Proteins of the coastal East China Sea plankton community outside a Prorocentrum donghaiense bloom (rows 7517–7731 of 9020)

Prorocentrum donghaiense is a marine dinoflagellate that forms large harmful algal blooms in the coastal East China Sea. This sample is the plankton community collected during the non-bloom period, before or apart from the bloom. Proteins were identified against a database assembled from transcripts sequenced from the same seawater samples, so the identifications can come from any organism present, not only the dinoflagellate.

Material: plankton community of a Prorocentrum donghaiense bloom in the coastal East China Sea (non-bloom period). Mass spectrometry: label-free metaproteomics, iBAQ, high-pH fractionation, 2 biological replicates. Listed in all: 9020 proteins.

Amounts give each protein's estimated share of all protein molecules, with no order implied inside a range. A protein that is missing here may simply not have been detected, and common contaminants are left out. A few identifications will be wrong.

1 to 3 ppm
CL10863.Contig1_All, 1-395 583 1767 hypothetical protein EMIHUDRAFT_109526 from Emiliania huxleyi
CL10992.Contig3_All, 1-370 3 1112 PREDICTED: 26S proteasome non-ATPase regulatory subunit 11-like from Fragaria vesca
CL11158.Contig1_All, 1-242 76 801 predicted protein from Phaeodactylum tricornutum
CL11443.Contig2_All, 1-459 18 1394 Nucleoporin FG repeat from Ostreococcus tauri
CL12053.Contig2_All, 1-153 99 557 conserved unknown protein from Ectocarpus siliculosus
CL12473.Contig5_All_1
CL12685.Contig4_All
CL1296.Contig1_All, 1-711 82 2214 predicted protein from Phaeodactylum tricornutum
CL13088.Contig4_All
CL13237.Contig7_All, 1-398 104 1297 hypothetical protein F442_17016 from Phytophthora parasitica
CL16732.Contig2_All, 1-485 176 1630 hypothetical protein SDRG_07928 from Saprolegnia diclina
CL1680.Contig5_All, 1-669 436 2442 hypothetical protein EMIHUDRAFT_468499 from Emiliania huxleyi
CL17457.Contig3_All, 1-255 632 1396 hypothetical protein EMIHUDRAFT_64535, partial from Emiliania huxleyi
CL18037.Contig5_All, 1-809 64 2490 hypothetical protein EMIHUDRAFT_218796 from Emiliania huxleyi
CL18138.Contig2_All, 1-681 42 2084 PREDICTED: formate--tetrahydrofolate ligase from Zea mays
CL19762.Contig2_All, 1-509 315 1841 non-discriminatory gln-glu-trna synthetase from Chlamydomonas reinhardtii
CL19916.Contig1_All, 1-617 89 1939 predicted protein from Thalassiosira pseudonana
CL200.Contig2_All, 1-943 199 3027 alanine-trna ligase from Thalassiosira pseudonana
CL20490.Contig2_All, 1-240 462 1181 hypothetical protein AURANDRAFT_70725 from Aureococcus anophagefferens
CL20868.Contig3_All, 1-414 125 1366 FeS assembly protein SufD from Ectocarpus siliculosus
CL20931.Contig1_All, 1-420 317 1576 hypothetical protein AURANDRAFT_59565 from Aureococcus anophagefferens
CL22492.Contig2_All, 1-348 245 1288 Cyclopropane-fatty-acyl-phospholipid synthase family from Chondrus crispus
CL22511.Contig4_All, 1-669 100 2106 chaperone, heat shock protein 70 from Thalassiosira pseudonana
CL22989.Contig2_All, Intraflagellar transport protein 57 from Chlamydomonas reinhardtii
CL23173.Contig1_All, 1-1367 34 4134 PREDICTED: myosin-17-like from Oryza brachyantha
CL23213.Contig1_All, 1-184 89 640 predicted protein from Phaeodactylum tricornutum
CL23420.Contig3_All, 1-494 229 1710 hypothetical protein GUITHDRAFT_87589 from Guillardia theta
CL23931.Contig1_All, 1-178 86 619 predicted protein from Thalassiosira pseudonana
CL24730.Contig6_All, 1-286 457 1314 fha domain protein from Nannochloropsis gaditana
CL24743.Contig1_All, 1-240 84 803 RS6, ribosomal protein 6 from Thalassiosira pseudonana
CL24864.Contig1_All, 1-201 617 1219 hypothetical protein PHYSODRAFT_324935 from Phytophthora sojae
CL24936.Contig1_All, 1-1024 144 3215 UBA1-like protein, ubiquitin activating enzyme, partial from Guillardia theta
CL28508.Contig1_All, 1-365 333 1427 hypothetical protein GUITHDRAFT_110695 from Guillardia theta
CL31294.Contig2_All, 1-296 715 1602 hypothetical protein CHLREDRAFT_173868 from Chlamydomonas reinhardtii
CL3132.Contig3_All
CL31584.Contig1_All
CL31592.Contig6_All, 1-385 367 1521 hypothetical protein POPTR_0001s01930g from Populus trichocarpa
CL32026.Contig1_All, 1-519 74 1630 predicted protein from Thalassiosira pseudonana
CL32476.Contig1_All
CL3259.Contig1_All, 1-249 14 760 Proteasome subunit alpha type-2 from Aegilops tauschii
CL32802.Contig2_All, 1-512 3 1538 hypothetical protein THAOC_04846 from Thalassiosira oceanica
CL32893.Contig2_All, 1-335 56 1060 AGC/AKT protein kinase from Aphanomyces invadans
CL34630.Contig6_All, 1-485 386 1840 PREDICTED: serine/threonine protein phosphatase 2A regulatory subunit B&apos from Nicotiana tomentosiformis
CL34996.Contig4_All, 1-437 41 1351 CMGC/MAPK protein kinase from Saprolegnia diclina
CL3586.Contig3_All, 1-298 144 1037 serine/threonine-protein phosphatase PP1-gamma catalytic subunit from Phytophthora infestans
CL35987.Contig2_All, 1-304 137 1048 unnamed protein product from Albugo candida
CL37037.Contig1_All, 1-360 70 1149 class II fructose-1,6-bisphosphate aldolase from Pyrocystis lunula
CL37214.Contig2_All, 1-992 116 3091 hypothetical protein GUITHDRAFT_70428 from Guillardia theta
CL38787.Contig1_All, 1-126 6 383 unnamed protein product from Ostreococcus tauri
CL3897.Contig3_All, 1-305 1621 2535 ferric reductase from Ectocarpus siliculosus
CL39416.Contig6_All, 1-397 1340 2530 hypothetical protein, variant from Phytophthora parasitica
CL40403.Contig1_All, 1-289 23 889 hypothetical protein EMIHUDRAFT_441206 from Emiliania huxleyi
CL41610.Contig2_All, 1-294 33 914 PREDICTED: UPF0613 protein PB24D3.06c-like isoform X2 from Phoenix dactylifera
CL42690.Contig3_All, 1-1273 75 3893 hypothetical protein H257_05948 from Aphanomyces astaci
CL43474.Contig2_All, 1-385 35 1189 hypothetical protein AURANDRAFT_63137 from Aureococcus anophagefferens
CL44174.Contig1_All, 1-409 108 1334 hypothetical protein THAOC_31113 from Thalassiosira oceanica
CL444.Contig1_All, 1-664 376 2367 hypothetical protein THAOC_06032 from Thalassiosira oceanica
CL45807.Contig1_All
CL46674.Contig1_All, 1-253 228 986 hypothetical protein AURANDRAFT_23053 from Aureococcus anophagefferens
CL47436.Contig3_All, 1-470 68 1477 unnamed protein product from Albugo candida
CL47517.Contig1_All, 1-751 22 2274 predicted protein from Thalassiosira pseudonana
CL48345.Contig1_All, 1-577 61 1791 hypothetical protein THAOC_04919 from Thalassiosira oceanica
CL48925.Contig2_All, 1-683 218 2266 MutS protein homolog 1B MutS-like ATPases involved in mismatch repair, family 1 from Ectocarpus siliculosus
CL50713.Contig1_All, 1-209 83 709 PREDICTED: phototropin-2 from Phoenix dactylifera
CL52985.Contig3_All, 1-401 278 1480 PREDICTED: probable histone-arginine methyltransferase 1.4-like from Fragaria vesca
CL53268.Contig2_All, 1-335 465 1469 hypothetical protein AURANDRAFT_64299 from Aureococcus anophagefferens
CL5401.Contig2_All, 1-617 670 2520 hypothetical protein EMIHUDRAFT_440893 from Emiliania huxleyi
CL54230.Contig1_All, 1-239 36 752 hypothetical protein VOLCADRAFT_106596 from Volvox carteri
CL55028.Contig2_All, 1-403 129 1337 phosphofructokinase from Thalassiosira pseudonana
CL5673.Contig2_All, 1-518 1062 2615 gtp-binding protein from Nannochloropsis gaditana
CL57573.Contig1_All, 1-155 144 608 unknown from Symbiodinium sp. C3
CL60267.Contig1_All, 1-311 124 1056 hypothetical protein GUITHDRAFT_87030 from Guillardia theta
CL61554.Contig2_All, 1-171 122 634 peroxiredoxin, bacteria-like protein from Micromonas pusilla
CL62269.Contig1_All, 1-136 41 448 predicted protein from Micromonas sp. RCC299
CL63739.Contig2_All, 1-323 33 1001 cAMPdependent protein kinase regulatory subunit put from Albugo laibachii
CL63777.Contig1_All, 1-516 121 1668 Alcohol dehydrogenase superfamily, zinc-type from Ostreococcus tauri
CL65699.Contig2_All, 1-390 78 1247 hypothetical protein PPTG_03627 from Phytophthora parasitica
CL66528.Contig3_All, 1-506 157 1674 inosine-5&apos from Phytophthora parasitica
CL6670.Contig9_All, 1-176 88 615 hypothetical protein JCGZ_08172 from Jatropha curcas
CL66809.Contig12_All, 1-139 68 484 calrectulin from Heterocapsa triquetra
CL67246.Contig2_All, 1-106 53 370 histone-like protein from Lingulodinium polyedrum
CL67661.Contig2_All, 1-411 239 1471 hypothetical protein AURANDRAFT_21394 from Aureococcus anophagefferens
CL6768.Contig3_All, 1-374 183 1304 papain family cysteine protease containing protein from Nannochloropsis gaditana
CL67948.Contig1_All, 1-368 363 1466 predicted protein from Ostreococcus lucimarinus
CL68624.Contig2_All, 1-122 1 366 hypothetical protein H257_08661 from Aphanomyces astaci
CL68906.Contig1_All, 1-685 44 2098 predicted protein from Micromonas sp. RCC299
CL7586.Contig2_All, 1-522 100 1665 PREDICTED: peptidyl-prolyl cis-trans isomerase FKBP62 from Prunus mume
CL8369.Contig1_All, 1-236 68 775 hypothetical protein THAOC_14884 from Thalassiosira oceanica
CL8624.Contig5_All
CL8713.Contig3_All, 1-619 121 1977 predicted protein from Ostreococcus lucimarinus
CL9478.Contig4_All, 1-926 445 3222 uncharacterized protein LOC100383416 from Zea mays
Os01g0744400, 1-441 277 1599 Golgin-84 from Oryza sativa
Unigene100484_All_1
Unigene10061_All, 1-234 64 765 predicted protein from Thalassiosira pseudonana
Unigene101511_All, 1-293 161 1039 hypothetical protein EMIHUDRAFT_448150 from Emiliania huxleyi
Unigene102811_All, 1-195 1 585 hypothetical protein PHYSODRAFT_557468 from Phytophthora sojae
Unigene102886_All, 1-598 147 1940 hypothetical protein JCGZ_03310 from Jatropha curcas
Unigene103898_All, 1-380 96 1235 PREDICTED: acetyl-CoA acetyltransferase-like from Cucumis sativus
Unigene104240_All, 1-376 85 1212 hypothetical protein EMIHUDRAFT_449063 from Emiliania huxleyi
Unigene105950_All_1
Unigene107118_All, 1-533 3 1601 carotenoid isomerase-like protein from Ectocarpus siliculosus
Unigene108918_All, 1-262 1 786 hypothetical protein GUITHDRAFT_45786, partial from Guillardia theta
Unigene109356_All, 1-437 8 1318 glucosamine-6-phosphate deaminase from Nannochloropsis gaditana
Unigene119103_All, 1-537 93 1703 hypothetical protein EMIHUDRAFT_461965 from Emiliania huxleyi
Unigene119236_All, 1-545 427 2061 predicted protein from Phaeodactylum tricornutum
Unigene119830_All
Unigene119882_All, 1-509 174 1700 CPD photolyase from Chlamydomonas sp. ICE-L
Unigene120310_All, 1-471 99 1511 DUF663-domain-containing protein from Coccomyxa subellipsoidea
Unigene121135_All, 1-388 78 1241 hypothetical protein AURANDRAFT_22798 from Aureococcus anophagefferens
Unigene122891_All, 1-295 135 1019 hypothetical protein EMIHUDRAFT_457382 from Emiliania huxleyi
Unigene123210_All, 1-376 146 1273 hypothetical protein GUITHDRAFT_100748 from Guillardia theta
Unigene123364_All, 1-280 225 1064 hypothetical protein AURANDRAFT_65077 from Aureococcus anophagefferens
Unigene126337_All, 1-198 2 595 aldo/keto reductase from Helicosporidium sp. ATCC 50920
Unigene126768_All
Unigene134536_All, 1-209 52 678 unknown from Picea sitchensis
Unigene138200_All, 1-764 653 2944 hypothetical protein Csa_3G782660 from Cucumis sativus
Unigene138780_All, 1-487 130 1590 hypothetical protein GUITHDRAFT_101526 from Guillardia theta
Unigene139697_All, 1-452 125 1480 PREDICTED: succinate-semialdehyde dehydrogenase from Cucumis sativus
Unigene141842_All
Unigene142602_All, 1-352 18 1073 predicted protein from Physcomitrella patens
Unigene142752_All, 1-249 125 871 hypothetical protein L915_11549 from Phytophthora parasitica
Unigene143285_All
Unigene143474_All, 1-262 287 1072 hypothetical protein EMIHUDRAFT_52144, partial from Emiliania huxleyi
Unigene146224_All, 1-223 124 792 60S ribosomal protein L6 (YL 16 like) from Cyanophora paradoxa
Unigene148891_All
Unigene14_All, 1-285 1 855 light-harvesting polyprotein precursor from Amphidinium carterae
Unigene15419_All, 1-534 461 2062 Dynein heavy chain from Ostreococcus tauri
Unigene155185_All, 1-386 178 1335 phosphoglycerate kinase from Thalassiosira pseudonana
Unigene156761_All, 1-643 276 2204 hypothetical protein THAOC_06032 from Thalassiosira oceanica
Unigene157266_All, 1-521 136 1698 poly -specific ribonuclease parn from Nannochloropsis gaditana
Unigene157939_All, 1-380 18 1157 phosphoserine aminotransferase from Galdieria sulphuraria
Unigene159606_All, 1-406 140 1357 hypothetical protein EMIHUDRAFT_459681 from Emiliania huxleyi
Unigene159710_All, 1-342 71 1096 PREDICTED: nitronate monooxygenase-like from Nelumbo nucifera
Unigene160572_All
Unigene165592_All, 1-379 45 1181 hypothetical protein GUITHDRAFT_96472 from Guillardia theta
Unigene165647_All
Unigene166684_All, 1-224 87 758 hypothetical protein AURANDRAFT_13713, partial from Aureococcus anophagefferens
Unigene167143_All, 1-251 21 773 hypothetical protein EUTSA_v10014163mg from Eutrema salsugineum
Unigene170390_All, 1-102 2 307 unnamed protein product from Bathycoccus prasinos
Unigene175188_All, 1-285 44 898 hypothetical protein THAOC_02902 from Thalassiosira oceanica
Unigene176514_All, 1-813 249 2687 Metallopeptidase, catalytic domain protein from Nannochloropsis gaditana
Unigene177337_All, 1-306 92 1009 hypothetical protein H310_14528 from Aphanomyces invadans
Unigene178265_All, 1-438 314 1627 hypothetical protein SORBIDRAFT_07g002100 from Sorghum bicolor
Unigene178884_All, 1-430 193 1482 hypothetical protein AURANDRAFT_71396 from Aureococcus anophagefferens
Unigene180512_All, 1-509 431 1957 DEAD box helicase from Ectocarpus siliculosus
Unigene180887_All, 1-146 45 482 RNA-binding protein from Karlodinium veneficum
Unigene181395_All, 1-424 52 1323 hypothetical protein GUITHDRAFT_78339 from Guillardia theta
Unigene18147_All, 1-199 153 749 Adenylyl-sulfate kinase, APSK from Chondrus crispus
Unigene181771_All, 1-299 225 1121 hypothetical protein EMIHUDRAFT_439983 from Emiliania huxleyi
Unigene181928_All, 1-143 285 713 PREDICTED: glycine-rich cell wall structural protein 1.8-like isoform X1 from Cicer arietinum
Unigene182760_All, 1-175 2 526 hypothetical protein GUITHDRAFT_73722 from Guillardia theta
Unigene184531_All, 1-126 93 470 hypothetical protein from Pfiesteria piscicida
Unigene184566_All, 1-910 3 2732 Acetyl-CoA carboxylase, partial from Ectocarpus siliculosus
Unigene184931_All, 1-394 108 1289 hypothetical protein SELMODRAFT_153081 from Selaginella moellendorffii
Unigene194848_All, 1-141 16 438 RL23a, ribosomal protein 23a 60S large ribosomal subunit from Thalassiosira pseudonana
Unigene195730_All, 1-352 11 1066 hypothetical protein GUITHDRAFT_74829 from Guillardia theta
Unigene20390_All
Unigene20790_All, 1-555 162 1826 predicted protein from Micromonas sp. RCC299
Unigene21465_All from Karlodinium veneficum
Unigene22138_All, 1-621 99 1961 unnamed protein product from Albugo candida
Unigene22288_All, 1-273 232 1050 PREDICTED: caffeoylshikimate esterase-like from Phoenix dactylifera
Unigene23329_All, 1-268 4 807 hypothetical protein CHLNCDRAFT_36647 from Chlorella variabilis
Unigene26426_All, 1-294 66 947 predicted protein from Micromonas sp. RCC299
Unigene26892_All, 1-339 496 1512 hypothetical protein CHLNCDRAFT_55609 from Chlorella variabilis
Unigene29659_All, 1-152 47 502 putative ribosomal protein S14 from Oryza sativa
Unigene29841_All, 1-148 34 477 40S ribosomal protein S14 from Ectocarpus siliculosus
Unigene305386_All, 1-555 4 1668 predicted protein from Hordeum vulgare
Unigene313021_All
Unigene315635_All, 1-211 14 646 predicted protein from Thalassiosira pseudonana
Unigene319427_All, 1-326 529 1506 hypothetical protein GUITHDRAFT_132725 from Guillardia theta
Unigene325798_All, 1-147 1 441 hypothetical protein GUITHDRAFT_98158 from Guillardia theta
Unigene33_All, 1-213 32 670 fucoxanthin chl a/c light-harvesting protein, lhcr type from Thalassiosira pseudonana
Unigene3869_All, 1-332 32 1027 malate dehydrogenase from Symphyocladia latiuscula
Unigene39812_All, 1-680 198 2237 hypothetical protein AURANDRAFT_58809 from Aureococcus anophagefferens
Unigene40615_All, 1-868 11 2614 dead-box atp-dependent rna helicase 29-like protein from Nannochloropsis gaditana
Unigene40733_All, 1-402 12 1217 predicted protein from Phaeodactylum tricornutum
Unigene407726_All, 1-608 85 1908 hypothetical protein EMIHUDRAFT_416312 from Emiliania huxleyi
Unigene420640_All, 1-693 70 2148 tryptophane synthase from Thalassiosira pseudonana
Unigene423037_All, 1-148 53 496 predicted protein from Physcomitrella patens
Unigene42897_All, 1-314 80 1021 hypothetical protein H310_08230 from Aphanomyces invadans
Unigene42936_All, 1-247 825 1565 hypothetical protein GUITHDRAFT_73694 from Guillardia theta
Unigene43645_All, 1-260 137 916 predicted protein from Micromonas sp. RCC299
Unigene437924_All
Unigene444366_All, 1-680 2 2041 hypothetical protein H257_07882 from Aphanomyces astaci
Unigene45855_All, 1-332 56 1051 predicted protein from Thalassiosira pseudonana
Unigene48956_All, 1-246 143 880 hypothetical protein EMIHUDRAFT_76744 from Emiliania huxleyi
Unigene49096_All, 1-433 56 1354 protein disulfide-isomerase domain from Phytophthora parasitica
Unigene5013_All, 1-605 21 1835 ABC transporter/cobalt transport family protein from Micromonas pusilla
Unigene51197_All, 1-192 127 702 hypothetical protein AURANDRAFT_27202 from Aureococcus anophagefferens
Unigene51356_All, 1-132 19 414 predicted protein from Phaeodactylum tricornutum
Unigene523591_All, 1-111 27 359 conserved unknown protein from Ectocarpus siliculosus
Unigene526870_All, 1-374 1321 2442 PREDICTED: hypothetical protein isoform X1 from Zea mays
Unigene5474_All, 1-272 2 817 hypothetical protein H632_c894p0 from Helicosporidium sp. ATCC 50920
Unigene5771_All, 1-235 91 795 hypothetical protein F442_00349 from Phytophthora parasitica
Unigene58500_All
Unigene6301_All, 1-362 52 1137 peridinin chlorophyll-a binding protein from Symbiodinium sp. CS-156-b1
Unigene63091_All, 1-228 176 859 hypothetical protein EMIHUDRAFT_468705 from Emiliania huxleyi
Unigene63725_All, 1-229 1 687 predicted protein from Hordeum vulgare
Unigene63910_All, 1-440 74 1393 hypothetical protein F442_22343 from Phytophthora parasitica
Unigene65224_All, 1-252 68 823 hypothetical protein EMIHUDRAFT_457844 from Emiliania huxleyi
Unigene66158_All, 1-422 87 1352 hypothetical protein SELMODRAFT_227647 from Selaginella moellendorffii
Unigene67142_All, 1-1205 9 3623 hypothetical protein L915_08423 from Phytophthora parasitica
Unigene70534_All
Unigene75344_All, 1-232 7 702 predicted protein from Hordeum vulgare
Unigene79295_All, Serine hydroxymethyltransferase 4 from Arabidopsis thaliana
Unigene79735_All, 1-684 98 2149 hypothetical protein VOLCADRAFT_106506 from Volvox carteri
Unigene79852_All, 1-417 2 1252 predicted protein from Physcomitrella patens
Unigene80381_All, 1-397 10 1200 hypothetical protein CHLNCDRAFT_141637 from Chlorella variabilis
Unigene80974_All, 1-276 94 921 hypothetical protein AURANDRAFT_67586 from Aureococcus anophagefferens
Unigene82203_All, 1-312 1202 2137 hypothetical protein PHYSODRAFT_555738 from Phytophthora sojae
Unigene92178_All, 1-150 83 532 RM11, ribosomal protein 11 mitochondrial large ribosomal subunit from Thalassiosira pseudonana
Unigene93293_All
Unigene98338_All, 1-427 88 1368 plastid protein NAP50 from Alexandrium affine
Unigene98365_All, 1-501 1341 2843 hypothetical protein AURANDRAFT_39495 from Aureococcus anophagefferens
Unigene98755_All, 1-484 5 1456 hypothetical protein F444_18214 from Phytophthora parasitica